## BT_4261 DUF4847 domain-containing protein in Bacteroides thetaiotaomicron [Q89ZW0]

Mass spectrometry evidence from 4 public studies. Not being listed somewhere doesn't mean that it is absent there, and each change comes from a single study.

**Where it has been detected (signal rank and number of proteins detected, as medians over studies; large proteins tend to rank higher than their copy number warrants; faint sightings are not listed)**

• cultured cells	rank 1200 of 2100 (2 studies, 1100 to 1300)
• cultured cells (Bacteroides thetaiotaomicron with Agathobacter rectalis)	rank 1300 of 2000 (1 study)

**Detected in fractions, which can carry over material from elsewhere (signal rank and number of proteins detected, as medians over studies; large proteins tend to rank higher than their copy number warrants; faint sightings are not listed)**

• cultured cells, membranes	rank 280 of 3200 (1 study)
• cultured cells, outer membrane vesicles	rank 140 of 760 (1 study)

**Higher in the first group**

• glucose-6-phosphate dehydrogenase (BT1221) deletion vs wild type, in outer membrane vesicles from cultures of Bacteroides thetaiotaomicron VPI-5482: 1.8x (n=5)